# Tb927.3.2310 – parkin coregulated gene protein, Trypanosoma brucei [Tb927.3.2310:mRNA-p1]

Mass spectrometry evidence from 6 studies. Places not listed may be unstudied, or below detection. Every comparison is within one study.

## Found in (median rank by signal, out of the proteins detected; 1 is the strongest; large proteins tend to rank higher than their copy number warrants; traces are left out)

- bloodstream form  #550 of 3900 (1 study)
- cultured cells  #730 of 3700 (4 studies, 520 to 980)

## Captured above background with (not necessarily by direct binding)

- TbVPS23 pull-down vs untagged control pull-down — anti-GFP pull-downs from cryomilled Trypanosoma brucei cells — 3.1-fold (n=2)